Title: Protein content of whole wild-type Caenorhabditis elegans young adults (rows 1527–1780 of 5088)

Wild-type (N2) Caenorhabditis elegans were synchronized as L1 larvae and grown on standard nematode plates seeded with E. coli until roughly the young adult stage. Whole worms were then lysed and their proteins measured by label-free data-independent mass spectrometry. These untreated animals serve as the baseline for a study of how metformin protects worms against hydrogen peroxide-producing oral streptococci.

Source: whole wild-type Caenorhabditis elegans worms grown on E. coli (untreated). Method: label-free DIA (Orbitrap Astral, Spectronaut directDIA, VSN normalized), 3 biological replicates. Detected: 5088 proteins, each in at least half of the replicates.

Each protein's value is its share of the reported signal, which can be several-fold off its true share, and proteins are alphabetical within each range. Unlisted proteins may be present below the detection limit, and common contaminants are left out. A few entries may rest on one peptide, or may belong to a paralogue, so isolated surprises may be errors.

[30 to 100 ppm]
Fatty Acid CoA Synthetase family (acs-11); DNA-directed RNA polymerase II subunit RPB1 (ama-1); Aquaporin-9 (aqp-2); Actin-related protein 3 (arx-1); Actin-related protein 2/3 complex subunit (arx-3); Ubiquitin-like-conjugating enzyme ATG3 (atg-3); Macro domain-containing protein (B0035.3); Bypass of Response to Pheromone in yeast (brp-1); Uncharacterized protein byn-1 (byn-1); E3 ubiquitin-protein ligase PPP1R11 (C07H6.2); palmitoyl-CoA hydrolase (C17C3.1).
Probable rRNA-processing protein EBP2 homolog (C18A3.3); CCHC-type domain-containing protein (C27B7.5); Cystatin domain-containing protein (C39B5.5); DUF4440 domain-containing protein (C39D10.8); Putative endoplasmic reticulum metallopeptidase 1-B (C44B7.11); RNA-binding S4 domain-containing protein (C47B2.9); U3 small nucleolar ribonucleoprotein protein imp3 (C48B6.2); THAP4-like heme-binding beta-barrel domain-containing protein (C55A6.12); Alpha-carbonic anhydrase domain-containing protein (cah-4); Cyclin-dependent kinase 1 (cdk-1); Histone RNA hairpin-binding protein (cdl-1).
DeHydrogenases, Short chain (CELE_D1054.8); CPG4 domain-containing protein (CELE_E01G4.6); COX assembly mitochondrial protein (CELE_F01F1.2); UPF0506 domain-containing protein (CELE_F07C3.2); ANK_REP_REGION domain-containing protein (CELE_F26F4.12); Tudor domain-containing protein (CELE_F32E10.5); SRP54-type proteins GTP-binding domain-containing protein (CELE_F38A1.8); 26S proteasome non-ATPase regulatory subunit 10 (CELE_F40G9.17); Rab5-interacting protein (CELE_F44E7.9); Cytochrome b-c1 complex subunit 8 (CELE_F45H10.2); WD_REPEATS_REGION domain-containing protein (CELE_F46C5.9).
18S rRNA aminocarboxypropyltransferase (CELE_F52C12.2); ACT domain-containing protein (CELE_F59A2.5); Sorbitol dehydrogenase (CELE_R04B5.5); CUB domain-containing protein (CELE_R10H10.3); DUF4476 domain-containing protein (CELE_R148.3); Protein kinase domain-containing protein (CELE_R151.1); Ubiquitin carboxyl-terminal hydrolase 47 (CELE_T05H10.1); Small integral membrane protein 26 (CELE_T09A5.15); Uncharacterized protein (CELE_T09B4.5); F-box domain-containing protein (CELE_T10E9.1); C6 domain-containing protein (CELE_T10G3.3).
RING-type domain-containing protein (CELE_T20F5.6); Kinesin motor domain-containing protein (CELE_T28C6.7); Mammalian cell Death Associated Protein related (CELE_T28F4.5); Thioredoxin domain-containing protein (CELE_W01B11.6); EKC/KEOPS complex subunit TPRKB (CELE_W03F8.4); Uncharacterized protein (CELE_W06A7.2); Osteoclast-stimulating factor 1 (CELE_Y106G6H.14); Carboxypeptidase (CELE_Y16B4A.2); 5-oxoprolinase (CELE_Y38F2AR.12); WD_REPEATS_REGION domain-containing protein (CELE_Y39G10AR.9); Late endosomal/lysosomal adaptor and MAPK and MTOR activator 1 (CELE_Y45G5AL.1).
Slit-like 3 protein (CELE_Y53H1B.2); hydroxymethylglutaryl-CoA lyase (CELE_Y71G12B.10); HMG box domain-containing protein (CELE_Y73E7A.1); Ulp1 protease family, C-terminal catalytic domain containing protein (CELE_Y94H6A.10); Proteoglycan 4 (CELE_ZC449.5); Uncharacterized protein (CELE_ZK1058.9); Protein NATD1 (CELE_ZK1098.11); Enoyl reductase (ER) domain-containing protein (CELE_ZK829.7); RRM domain-containing protein (cfim-2); non-specific serine/threonine protein kinase (citk-2); C-type lectin domain-containing protein (clec-266).
Receptor-type tyrosine-protein phosphatase (clr-1); Calcineurin-interacting protein 2 (cnp-2); Nematode cuticle collagen N-terminal domain-containing protein (col-106); Nematode cuticle collagen N-terminal domain-containing protein (col-95); Ubiquinone biosynthesis monooxygenase COQ6, mitochondrial (coq-6); Coronin-like protein cor-1 (cor-1); Cleavage stimulation factor 50 kDa subunit (cpf-1); Chondroitin proteoglycan 8 (cpg-8); COP9 signalosome complex subunit 1 (csn-1); COP9 signalosome complex subunit 6 (csn-6); Cullin-1 (cul-1).
Peptidyl-prolyl cis-trans isomerase 11 (cyn-11); Centromere/kinetochore protein zw10 homolog (czw-1); Methenyltetrahydrofolate cyclohydrolase (dao-3); RNA helicase (ddx-23); RNA helicase (ddx-27); P-granule-associated protein deps-1 (deps-1); Estradiol 17-beta-dehydrogenase 8 (dhs-11); Dehydrogenase/reductase SDR family member 1 (dhs-9); Dynactin subunit 1 (dnc-1); J domain-containing protein (dnj-29); J domain-containing protein (dnj-30).
Deoxyhypusine hydroxylase (dohh-1); Dolichol-phosphate mannosyltransferase subunit 1 (dpm-1); Probable 26S proteasome complex subunit dss-1 (dss-1); Thymidylate kinase (dtmk-1); HECT-type E3 ubiquitin transferase (eel-1); Peptidase M3A/M3B catalytic domain-containing protein (eelo-2); Guanine nucleotide-binding protein subunit alpha (egl-30); EHS-1 (ehs-1); SUI1 domain-containing protein (eif-1); Elongin-C (elc-1); Suppressor of Ty 6 homolog (emb-5).
Emerin homolog 1 (emr-1); Equilibrative nucleoside transporter 3 (ent-2); Erlin (erl-1); Chloride intracellular channel exl-1 (exl-1); Calcium load-activated calcium channel homolog (F22B5.10); Zinc finger CCCH domain-containing protein 15 homolog (F27D4.4); Mitochondrial import inner membrane translocase subunit tim-16 (F45G2.8); UPF0587 protein F46B6.12 (F46B6.12); Monoglyceride lipase faah-4 (faah-4); Fatty-acid and retinol-binding protein 1 (far-3); Fatty-acid and retinol-binding protein 1 (far-5).
GST N-terminal domain-containing protein (faxc-1); K Homology domain-containing protein (fubl-3); Germinal center kinase 1 (gck-1); NLE domain-containing protein (gldi-1); SURF6 homolog gldi-11 (gldi-11); ATP-dependent RNA helicase glh-2 (glh-2); Germline survival defective-1 (gls-1); Glutathione S-transferase P 10 (gst-10); Probable glutathione S-transferase gst-36 (gst-36); Probable glutathione S-transferase 5 (gst-5); Transcription initiation factor IIF subunit alpha (gtf-2f1).
guanylate kinase (guk-1); Zinc metalloproteinase nas-34 (hch-1); HoloCentric chromosome binding Protein (hcp-2); Histidine Decarboxyase Like (hdl-2); Histone H1.3 (hil-3); Hemicentin (him-4); FACT complex subunit ssrp1-B (hmg-3); N-alpha-acetyltransferase 16, NatA auxiliary subunit (hpo-29); Aspartic protease 10 (hrg-7); RRM domain-containing protein (hrpl-1); Myosin motor domain-containing protein (hum-4).
Phosphotransferase (hxk-2); Intermediate Filament Organize (ifo-1); lysozyme (ilys-5); Intersectin-1 (itsn-1); Probable calcium-binding mitochondrial carrier K02F3.2 (K02F3.2); Protein jagunal homolog (K05C4.2); Protein kinase domain-containing protein (kin-30); Kinesin-like protein (klp-7); Collagen alpha-2(IV) chain (let-2); Protein lgg-1 (lgg-1); DIOX_N domain-containing protein (lin-40).
Protein lin-52 (lin-52); Ragulator complex protein LAMTOR2 homolog (lmtr-2); Protein lon-8 (lon-8); Sm domain-containing protein (lsm-6); MATH domain-containing protein (math-45); Lysophospholipid acyltransferase 5 (mboa-6); Succinate dehydrogenase cytochrome b560 subunit, mitochondrial (mev-1); Leucine-rich PPR motif-containing protein, mitochondrial (mma-1); Large ribosomal subunit protein uL23m (mrpl-23); Large ribosomal subunit protein uL4m (mrpl-4); Ribosomal protein S10 domain-containing protein (mrpl-48).
Large ribosomal subunit protein bL9m (mrpl-9); Small ribosomal subunit protein uS17m (mrps-17); Small ribosomal subunit protein uS9m (mrps-9); Probable methylenetetrahydrofolate reductase (NADPH) (mthf-1); Nuclear cap-binding protein subunit 1 (ncbp-1); B-box type zinc finger protein ncl-1 (ncl-1); NADH dehydrogenase [ubiquinone] 1 alpha subcomplex subunit 13 (ndua-13); Neprilysin (nep-22); ANK repeat-containing protein nipk-1 (nfki-1); cysteine desulfurase (nfs-1); NFU1 iron-sulfur cluster scaffold homolog, mitochondrial (nfu-1).
NOmpA Homolog (Drosophila nompA: no mechanoreceptor potential A) (noah-1); PAN domain protein (noah-2); Nucleoporin SEH1 (npp-18); Nicalin (nra-2); NUCleoBindin homolog (nucb-1); NADH dehydrogenase [ubiquinone] 1 alpha subcomplex subunit 6 (nuo-3); NTF2-related export protein (nxt-1); RRM domain-containing protein (pabp-2); PAN2-PAN3 deadenylation complex subunit PAN3 (panl-3); Putative pterin-4-alpha-carbinolamine dehydratase (pcbd-1); Putative choline-phosphate cytidylyltransferase (pcyt-1).
Probable [pyruvate dehydrogenase (acetyl-transferring)] kinase, mitochondrial (pdhk-2); HMG box domain-containing protein (penr-1); Peptidyl-prolyl cis-trans isomerase (pinn-4); WD_REPEATS_REGION domain-containing protein (plrg-1); Pinin/SDK/MemA protein domain-containing protein (pnn-1); Serine/threonine-protein phosphatase 4 catalytic subunit 1 (pph-4.1); PIPK domain-containing protein (ppk-2); Serine/threonine-protein phosphatase 2A regulatory subunit pptr-1 (pptr-1); Prion-like-(Q/N-rich)-domain-bearing protein (pqn-27); MATH domain-containing protein (pqn-87); U4/U6 small nuclear ribonucleoprotein Prp31 (prp-31).
Pre-mRNA-processing factor 6 (prp-6); Protein-tyrosine-phosphatase (ptpn-22); Pumilio domain-containing protein 12 (puf-12); Paxillin homolog 1 (pxl-1); Uncharacterized protein R102.4 (R102.4); Ran GTPase-activating protein 2 (ran-2); RRM domain-containing protein (rbm-39); Replication factor C subunit 3 (rfc-3); RRM domain-containing protein (rnp-5); Probable DNA-directed RNA polymerases I, II, and III subunit RPABC2 (rpb-6); 26S proteasome non-ATPase regulatory subunit 2 (rpn-1).
DNA-directed RNA polymerase I subunit RPA2 homolog (rpoa-2); Small ribosomal subunit protein uS19 (rps-15); Small ribosomal subunit protein uS7 (rps-5); Ribosome biogenesis regulatory protein homolog (rrsr-1); Probable S-adenosylmethionine synthase 4 (sams-4); Ribosome maturation protein SBDS (sbds-1); SCP domain-containing protein (scl-2); Histone-lysine N-methyltransferase set-25 (set-25); Histone-lysine N-methyltransferase set-26 (set-26); Peroxidase skpo-1 (skpo-1); Skp1-related protein (skr-13).
Skp1-related protein (skr-14); Mitochondrial dicarboxylate carrier (slc-25a10); SNAPIN protein homolog (snpn-1); C2 domain-containing protein (snt-6); Apple domain-containing protein (srap-1); Serpin domain-containing protein (srp-2); Signal transducing adapter molecule 1 (stam-1); sulfite oxidase (suox-1); Zinc finger CCCH domain-containing protein 14 (sut-2); Protein phosphatase inhibitor 2 (szy-2); Glucosamine-6-phosphate deaminase (T03F6.3).
Pre-rRNA-processing protein TSR1 homolog (tag-151); Putative protein tag-53 (tag-53); mRNA cap guanine-N(7) methyltransferase (tag-72); Rab-GAP TBC domain-containing protein (tbc-14); Tubulin gamma chain (tbg-1); Tryptophan 2,3-dioxygenase (tdo-2); Tar DNA-binding protein homolog 1 (tdp-1); Transmembrane emp24 domain-containing protein bai (tmed-10); Troponin I 1 (tni-1); Mitochondrial import receptor subunit TOM40 homolog (tomm-40); TPX2 domain-containing protein (tpxl-1).
Transthyretin-like family protein (ttr-18); TransThyretin-Related family domain (ttr-25); Transthyretin-like family protein (ttr-47); Transthyretin-like family protein (ttr-50); Thioredoxin-like protein (txl-1); Ubiquitin-like modifier-activating enzyme 5 (uba-5); UBX domain-containing protein 6 (ubxn-6); Ubiquitin fusion degradation protein 3 homolog (ufd-3); Uterine Lumin Expressed/locailized (ule-2); Acetylcholine regulator unc-18 (unc-18); V-type proton ATPase 116 kDa subunit a 1 (unc-32).
Charged multivesicular body protein 5 (vps-60); Enoyl-[acyl-carrier-protein] reductase, mitochondrial (W09H1.5); xanthine dehydrogenase (xdh-1); Density-regulated protein homolog (Y47D3A.21); Ribosome biogenesis protein BOP1 homolog (Y48B6A.1); Probable urocanate hydratase (Y51H4A.7); Threonylcarbamoyladenosine tRNA methylthiotransferase (Y92H12BL.1); Uncharacterized protein ZK1073.1 (ZK1073.1); PITH domain-containing protein ZK353.9 (ZK353.9); Probable phytanoyl-CoA dioxygenase (ZK550.6); Nx (znf-706).
Zygote defective protein 9 (zyg-9).